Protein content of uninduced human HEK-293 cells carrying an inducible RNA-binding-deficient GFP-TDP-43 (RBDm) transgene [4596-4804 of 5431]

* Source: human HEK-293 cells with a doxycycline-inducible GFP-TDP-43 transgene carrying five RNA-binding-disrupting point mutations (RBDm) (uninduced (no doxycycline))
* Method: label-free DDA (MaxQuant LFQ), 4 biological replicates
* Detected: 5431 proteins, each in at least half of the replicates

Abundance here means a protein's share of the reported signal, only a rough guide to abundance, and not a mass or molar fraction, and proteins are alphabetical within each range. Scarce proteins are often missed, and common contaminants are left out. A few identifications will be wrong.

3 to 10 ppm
gene	accession
ABR	Q12979
ACAP2	Q15057
ACTR8	Q9H981
AFTPH	Q6ULP2
AGA	P20933
AGTPBP1	Q9UPW5
ALG9	Q9H6U8
ALKBH1	Q13686
ALKBH3	Q96Q83
ARAF	P10398
ARAP1	Q96P48
ARID3B	Q8IVW6
ARK2N	Q96B23
ARL1	P40616
ATF7	P17544
ATP2C1	P98194
ATR	Q13535
BARD1	Q99728
BCAR1	P56945
BCAS3	Q9H6U6
BCKDHB	P21953
BDP1	A6H8Y1
BECN1	Q14457
BUD23	O43709
CAMK2G	Q13555
CDCA5	Q96FF9
CENPB	P07199
CHDH	Q8NE62
CHTF18	Q8WVB6
CIAO2A	Q9H5X1
CIAO3	Q9H6Q4
CLP1	Q92989
CLYBL	Q8N0X4
CNOT6	Q9ULM6
COQ7	Q99807
CREBBP	Q92793
CWF19L2	Q2TBE0
DCAF16	Q9NXF7
DDHD2	O94830
DENND4A	Q7Z401
DHX34	Q14147
DOP1B	Q9Y3R5
DPY19L1	Q2PZI1
DROSHA	Q9NRR4
EBF3	Q9H4W6
ELF1	P32519
ELF2	Q15723
ELL	P55199
EPHA7	Q15375
ERCC6	Q03468
ERICH1	Q86X53
ETNK1	Q9HBU6
FAM177A1	Q8N128
FAM3A	P98173
FBRS	Q9HAH7
FCF1	Q9Y324
FIBP	O43427
FIRRM	Q9NSG2
FIS1	Q9Y3D6
FOXJ3	Q9UPW0
FSTL1	Q12841
FUCA1	P04066
FUCA2	Q9BTY2
GALE	Q14376
GALNT3	Q14435
GARRE1	O15063
GATA6	Q92908
GHDC	Q8N2G8
GNB1L	Q9BYB4
GPCPD1	Q9NPB8
GPR107	Q5VW38
GPX8	Q8TED1
GRPEL2	Q8TAA5
GTF3C6	Q969F1
HDDC3	Q8N4P3
HMOX1	P09601
HOXA13	P31271
HS1BP3	Q53T59
HYCC1	Q9BYI3
IFT46	Q9NQC8
IGF1R	P08069
ING3	Q9NXR8
INPP5B	P32019
INTS9	Q9NV88
ITFG1	Q8TB96
ITPRID2	P28290
ITPRIP	Q8IWB1
JADE3	Q92613
KDM4A	O75164
KDM6A/UTY	O15550
KIDINS220	Q9ULH0
KIF13B	Q9NQT8
KIF7	Q2M1P5
KLHDC4	Q8TBB5
LIPA	P38571
LMO7	Q8WWI1
LRCH1	Q9Y2L9
LRRC1	Q9BTT6
MAGED1	Q9Y5V3
MALT1	Q9UDY8
MBD2	Q9UBB5
MBIP	Q9NS73
MED6	O75586
MEN1	O00255
METTL15/METTL15P1	A6NJ78
MICAL3	Q7RTP6
MKRN1	Q9UHC7
MMACHC	Q9Y4U1
MOXD1	Q6UVY6
MPC2	O95563
MRPL10	Q7Z7H8
MRTFB	Q9ULH7
MSL1	Q68DK7
MSRB3	Q8IXL7
MTFR1	Q15390
MTNAP1	Q9BSJ5
NMT2	O60551
NT5DC3	Q86UY8
NUMBL	Q9Y6R0
PFKFB3	Q16875
PHC3	Q8NDX5
PIGO	Q8TEQ8
PLEKHA7	Q6IQ23
PLEKHF1	Q96S99
POLR2M	P0CAP2
POLR3H	Q9Y535
PPIP5K2	O43314
PRKAR2B	P31323
PRKD2	Q9BZL6
PRR14L	Q5THK1
PSMG3	Q9BT73
PTGR2	Q8N8N7
PTGR3	Q8N4Q0
PTTG1/PTTG2	O95997
Q6ZSR9	Q6ZSR9
RAB11FIP5	Q9BXF6
RAB3A	P20336
RAB3IP	Q96QF0
RALGPS2	Q86X27
RANBP6	O60518
RAPH1	Q70E73
RASAL2	Q9UJF2
RB1CC1	Q8TDY2
RCC1L	Q96I51
REEP2	Q9BRK0
RFK	Q969G6
RLF	Q13129
RMI2	Q96E14
RP9	Q8TA86
RPS6KB2	Q9UBS0
RRAGA/RRAGB	Q7L523
RUSC1	Q9BVN2
RXRB/RXRA	P28702
SCAPER	Q9BY12
SCRN2	Q96FV2
SEC11C	Q9BY50
SERINC1	Q9NRX5
SESN2	P58004
SLC1A4	P43007
SLC39A6	Q13433
SMAP2	Q8WU79
SNX15	Q9NRS6
SNX18	Q96RF0
SPAG1	Q07617
SPATS2L	Q9NUQ6
SPINT2	O43291
SREK1IP1	Q8N9Q2
SUFU	Q9UMX1
SUPT7L	O94864
TAB2	Q9NYJ8
TADA1	Q96BN2
TAF5L	O75529
TAP1	Q03518
TAPBP	O15533
TAX1BP3	O14907
TCEAL1	Q15170
TLE5	Q08117
TLX1	P31314
TMED1	Q13445
TMEM87A	Q8NBN3
TMT1B	Q6UX53
TNRC6A	Q8NDV7
TP53I11	O14683
TPD52L1	Q16890
TRAPPC12	Q8WVT3
TRAPPC2L	Q9UL33
TRIM32	Q13049
TRPT1	Q86TN4
TTF1	Q15361
TTI2	Q6NXR4
TUT1	Q9H6E5
USP33	Q8TEY7
USP34	Q70CQ2
UTP23	Q9BRU9
VASP	P50552
VPS72	Q15906
VRK2	Q86Y07
WDCP	Q9H6R7
WDFY1	Q8IWB7
WDR37	Q9Y2I8
WFS1	O76024
WNK4	Q96J92
XPO4	Q9C0E2
XPO6	Q96QU8
XPR1	Q9UBH6
ZC3H8	Q8N5P1
ZIC2	O95409
ZNF483	Q8TF39
ZNF592	Q92610